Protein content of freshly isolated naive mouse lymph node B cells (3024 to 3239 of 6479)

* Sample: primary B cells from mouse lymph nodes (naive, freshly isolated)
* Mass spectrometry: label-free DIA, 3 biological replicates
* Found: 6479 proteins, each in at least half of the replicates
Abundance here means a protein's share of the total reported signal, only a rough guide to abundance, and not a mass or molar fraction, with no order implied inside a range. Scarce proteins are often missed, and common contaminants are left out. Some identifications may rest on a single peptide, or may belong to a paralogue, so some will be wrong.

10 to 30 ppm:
* Alanyl-tRNA editing protein Aarsd1 (Aarsd1)
* BRCA1-A complex subunit Abraxas 1 (Abraxas1)
* Long-chain-fatty-acid--CoA ligase 4 (Acsl4)
* Actin-related protein 5 (Actr5)
* Disintegrin and metalloproteinase domain-containing protein 10 (Adam10)
* Acireductone dioxygenase (Adi1)
* 1-acyl-sn-glycerol-3-phosphate acyltransferase gamma (Agpat3)
* RAC-beta serine/threonine-protein kinase (Akt2)
* AT-rich interactive domain-containing protein 2 (Arid2)
* Activating signal cointegrator 1 complex subunit 3 (Ascc3)
* Outer mitochondrial transmembrane helix translocase (Atad1)
* Activating transcription factor 7-interacting protein 1 (Atf7ip)
* Ataxin-10 (Atxn10)
* Bcl-2 homologous antagonist/killer (Bak1)
* Biogenesis of lysosome-related organelles complex 1 subunit 5 (Bloc1s5)
* BMP-2-inducible protein kinase (Bmp2k)
* BolA-like protein 1 (Bola1)
* BolA-like protein 2 (Bola2)
* Bromodomain-containing protein 9 (Brd9)
* BRO1 domain-containing protein BROX (Brox)
* Peregrin (Brpf1)
* eIF5-mimic protein 1 (Bzw2)
* Cullin-associated NEDD8-dissociated protein 2 (Cand2)
* Histone-arginine methyltransferase CARM1 (Carm1)
* 3-oxoacyl-[acyl-carrier-protein] reductase (Cbr4)
* CD44 antigen (Cd44)
* E9Q4Centrosomal protein 192 (Cep192)
* Putative lipid scramblase CLPTM1 (Clptm1)
* CCR4-NOT transcription complex subunit 10 (Cnot10)
* CCR4-NOT transcription complex subunit 3 (Cnot3)
* Protein canopy homolog 4 (Cnpy4)
* COMM domain-containing protein 3 (Commd3)
* COP9 signalosome complex subunit 7b (Cops7b)
* Peroxisomal carnitine O-octanoyltransferase (Crot)
* Cytochrome b5 (Cyb5a)
* Death domain-associated protein 6 (Daxx)
* Deoxycytidine kinase (Dck)
* Probable ATP-dependent RNA helicase DDX20 (Ddx20)
* ATP-dependent RNA helicase DDX50 (Ddx50)
* DENN domain-containing protein 5B (Dennd5b)
* A2RNA helicase (Dhx35)
* Disks large-associated protein 4 (Dlgap4)
* Dedicator of cytokinesis protein 9 (Dock9)
* Dual specificity tyrosine-phosphorylation-regulated kinase 1A (Dyrk1a)
* Eukaryotic translation elongation factor 1 epsilon-1 (Eef1e1)
* Eukaryotic translation initiation factor 4E transporter (Eif4enif1)
* Transcription and mRNA export factor ENY2 (Eny2)
* Histone acetyltransferase p300 (Ep300)
* Enhancer of polycomb homolog 1 (Epc1)
* Epsin-1 (Epn1)
* Exocyst complex component 1 (Exoc1)
* Exocyst complex component 6 (Exoc6)
* Exocyst complex component 8 (Exoc8)
* Fatty-acid amide hydrolase 1 (Faah)
* Ferrochelatase, mitochondrial (Fech)
* Four and a half LIM domains protein 3 (Fhl3)
* Peptidyl-prolyl cis-trans isomerase FKBP8 (Fkbp8)
* FERM domain-containing protein 8 (Frmd8)
* Gamma-aminobutyric acid receptor-associated protein-like 2 (Gabarapl2)
* GA-binding protein subunit beta-2 (Gabpb2)
* Galactose-1-phosphate uridylyltransferase (Galt)
* Beta-galactosidase (Glb1)
* Glucosamine-6-phosphate deaminase 2 (Gnpda2)
* Golgi phosphoprotein 3 (Golph3)
* G patch domain-containing protein 4 (Gpatch4)
* Glutathione synthetase (Gss)
* Q3General transcription factor IIIC, polypeptide 3 (Gtf3c3)
* General transcription factor 3C polypeptide 5 (Gtf3c5)
* 5'-deoxynucleotidase HDDC2 (Hddc2)
* Helicase-like transcription factor (Hltf)
* Huntingtin-interacting protein K (Hypk)
* Probable gluconokinase (Idnk)
* Ig lambda-1 chain C region (Iglc1)
* Integrator complex subunit 14 (Ints14)
* Interleukin-1 receptor-associated kinase 3 (Irak3)
* Interferon regulatory factor 2-binding protein 2 (Irf2bp2)
* Pre-mRNA-splicing factor ISY1 homolog (Isy1)
* Kelch-like ECH-associated protein 1 (Keap1)
* Kinesin light chain 1 (Klc1)
* Ragulator complex protein LAMTOR2 (Lamtor2)
* Leukocyte receptor cluster member 8 homolog (Leng8)
* Lysophospholipid acyltransferase 5 (Lpcat3)
* Leucine-rich repeat-containing protein 40 (Lrrc40)
* Volume-regulated anion channel subunit LRRC8C (Lrrc8c)
* Lymphocyte antigen 86 (Ly86)
* MAP kinase-activated protein kinase 2 (Mapkapk2)
* Germinal-center associated nuclear protein (Mcm3ap)
* Methionine aminopeptidase 1 (Metap1)
* N(6)-adenosine-methyltransferase non-catalytic subunit METTL14 (Mettl14)
* Mitofusin-2 (Mfn2)
* Major facilitator superfamily domain-containing protein 10 (Mfsd10)
* Multiple myeloma tumor-associated protein 2 homolog (Mmtag2)
* Methylmalonyl-CoA mutase, mitochondrial (Mmut)
* ATPase MORC2A (Morc2a)
* Mannose-6-phosphate isomerase (Mpi)
* Large ribosomal subunit protein mL39 (Mrpl39)
* Small ribosomal subunit protein mS22 (Mrps22)
* Small ribosomal subunit protein mS23 (Mrps23)
* Small ribosomal subunit protein uS9m (Mrps9)
* Ribosome-recycling factor, mitochondrial (Mrrf)
* Metastasis-associated protein MTA1 (Mta1)
* NADH-ubiquinone oxidoreductase chain 1 (Mtnd1)
* Metaxin-2 (Mtx2)
* Myeloid-derived growth factor (Mydgf)
* Napsin-A (Napsa)
* NADH dehydrogenase [ubiquinone] 1 beta subcomplex subunit 5, mitochondrial (Ndufb5)
* Protein NEDD1 (Nedd1)
* Endonuclease 8-like 1 (Neil1)
* Peptide-N(4)-(N-acetyl-beta-glucosaminyl)asparagine amidase (Ngly1)
* 60S ribosome subunit biogenesis protein NIP7 homolog (Nip7)
* Notchless protein homolog 1 (Nle1)
* Neurolysin, mitochondrial (Nln)
* Nucleolar protein 11 (Nol11)
* NPC intracellular cholesterol transporter 2 (Npc2)
* Sterol-4-alpha-carboxylate 3-dehydrogenase, decarboxylating (Nsdhl)
* Protein FAN (Nsmaf)
* Non-structural maintenance of chromosomes element 3 homolog (Nsmce3)
* G3Non-structural maintenance of chromosomes element 4 (Nsmce4a)
* Cytosolic Fe-S cluster assembly factor NUBP2 (Nubp2)
* Nucleoporin Nup43 (Nup43)
* 2'-5'-oligoadenylate synthase-like protein 1 (Oasl1)
* Outer dense fiber protein 2 (Odf2)
* Oxysterol-binding protein-related protein 9 (Osbpl9)
* Oxidation resistance protein 1 (Oxr1)
* Ig kappa chain V-V region L6 (P01638)
* Phosphoprotein associated with glycosphingolipid-enriched microdomains 1 (Pag1)
* Ethanolamine-phosphate cytidylyltransferase (Pcyt2)
* Pyruvate dehydrogenase protein X component, mitochondrial (Pdhx)
* 6-phosphofructo-2-kinase/fructose-2,6-bisphosphatase 4 (Pfkfb4)
* Glucose 1,6-bisphosphate synthase (Pgm2l1)
* Lysine-specific demethylase PHF2 (Phf2)
* E9Phosphatidylinositol-4-phosphate 3-kinase catalytic subunit type 2 beta (Pik3c2b)
* Phosphatidylinositol 4,5-bisphosphate 3-kinase catalytic subunit gamma isoform (Pik3cg)
* Phosphatidylinositol 4-phosphate 5-kinase type-1 gamma (Pip5k1c)
* Phospholipase B-like 1 (Plbd1)
* RNA-binding protein PNO1 (Pno1)
* GDP-fucose protein O-fucosyltransferase 1 (Pofut1)
* Suppressor of SWI4 1 homolog (Ppan)
* Phosphopantothenate--cysteine ligase (Ppcs)
* Protein phosphatase 1F (Ppm1f)
* Calcineurin subunit B type 1 (Ppp3r1)
* 26S proteasome non-ATPase regulatory subunit 10 (Psmd10)
* UPF0461 protein C5orf24 homolog (Q80X32)
* Rab GTPase-binding effector protein 1 (Rabep1)
* Geranylgeranyl transferase type-2 subunit alpha (Rabggta)
* Ras association domain-containing protein 4 (Rassf4)
* Ras association domain-containing protein 5 (Rassf5)
* RNA-binding protein 33 (Rbm33)
* RNA-binding protein 34 (Rbm34)
* RNA-binding protein 7 (Rbm7)
* REST corepressor 1 (Rcor1)
* ATP-dependent DNA helicase Q1 (Recql)
* Oligoribonuclease, mitochondrial (Rexo2)
* RNA exonuclease 4 (Rexo4)
* Regulator of MON1-CCZ1 complex (Rmc1)
* Ribonuclease H2 subunit C (Rnaseh2c)
* E3 ubiquitin-protein ligase RING2 (Rnf2)
* Replication protein A 14 kDa subunit (Rpa3)
* Ribosome production factor 2 homolog (Rpf2)
* Ribonuclease P protein subunit p40 (Rpp40)
* Active regulator of SIRT1 (Rps19bp1)
* Ribosomal RNA-processing protein 7 homolog A (Rrp7a)
* Lysine-specific demethylase 9 (Rsbn1)
* D3Z0Round spermatid basic protein 1-like (Rsbn1l)
* Secretory carrier-associated membrane protein 2 (Scamp2)
* N-terminal kinase-like protein (Scyl1)
* Stromal cell-derived factor 2 (Sdf2)
* Signal peptidase complex catalytic subunit SEC11C (Sec11c)
* Translocation protein SEC63 homolog (Sec63)
* Pigment epithelium-derived factor (Serpinf1)
* Endophilin-B2 (Sh3glb2)
* NAD-dependent protein deacetylase sirtuin-2 (Sirt2)
* Solute carrier family 15 member 4 (Slc15a4)
* Amino acid transporter heavy chain SLC3A2 (Slc3a2)
* Pre-mRNA-splicing factor SLU7 (Slu7)
* Ribosome biogenesis protein SLX9 homolog (Slx9)
* Sorting nexin-20 (Snx20)
* Sorting nexin-29 (Snx29)
* Spatacsin (Spg11)
* Signal recognition particle receptor subunit alpha (Srpra)
* Synaptogyrin-2 (Syngr2)
* Synaptojanin-1 (Synj1)
* SUZ RNA-binding domain-containing (Szrd1)
* Transcription initiation factor TFIID subunit 2 (Taf2)
* Tax1-binding protein 1 homolog (Tax1bp1)
* TBC1 domain family member 9B (Tbc1d9b)
* Mitochondrial import inner membrane translocase subunit Tim13 (Timm13)
* Mitochondrial import inner membrane translocase subunit Tim17-B (Timm17b)
* Transmembrane protein 14C (Tmem14c)
* Transmembrane protein 209 (Tmem209)
* Transmembrane protein 33 (Tmem33)
* Transportin-2 (Tnpo2)
* EKC/KEOPS complex subunit Tp53rkb (Tp53rkb)
* Tropomyosin beta chain (Tpm2)
* Tumor protein p63-regulated gene 1-like protein (Tprg1l)
* TraB domain-containing protein (Trabd)
* Trafficking protein particle complex subunit 6B (Trappc6b)
* Tripartite motif-containing protein 59 (Trim59)
* Gamma-tubulin complex component 4 (Tubgcp4)
* Ubiquitin-conjugating enzyme E2 H (Ube2h)
* UBX domain-containing protein 6 (Ubxn6)
* Protein unc-119 homolog B (Unc119b)
* Ubiquitin carboxyl-terminal hydrolase 10 (Usp10)
* U3 small nucleolar RNA-associated protein 25 homolog (Utp25)
* Vesicle-associated membrane protein 3 (Vamp3)
* Vacuolar protein sorting-associated protein 26C (Vps26c)
* WD repeat-containing protein 11 (Wdr11)
* WD repeat-containing protein 76 (Wdr76)
* WD repeat domain phosphoinositide-interacting protein 2 (Wipi2)
* ATPase WRNIP1 (Wrnip1)
* Exportin-6 (Xpo6)
* Zinc finger MYND domain-containing protein 11 (Zmynd11)
* Zinc finger protein 143 (Znf143)
* Zinc finger protein 148 (Znf148)
* DBIRD complex subunit ZNF326 (Znf326)
* Centromere/kinetochore protein zw10 homolog (Zw10)